# E1 ubiquitin-activating enzyme (CHLRE_09g386400v5) in Chlamydomonas reinhardtii

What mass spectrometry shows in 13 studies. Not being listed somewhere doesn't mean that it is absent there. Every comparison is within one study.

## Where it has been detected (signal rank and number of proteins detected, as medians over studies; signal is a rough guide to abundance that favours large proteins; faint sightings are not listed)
cultured cells [#320 of 2600 (11 studies, middle half 250 to 520)]

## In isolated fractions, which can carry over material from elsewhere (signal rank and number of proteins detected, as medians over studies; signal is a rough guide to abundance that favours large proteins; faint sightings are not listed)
cultured cells, membranes [#210 of 1800 (1 study)]
cultured cells, thylakoids [#520 of 2200 (1 study)]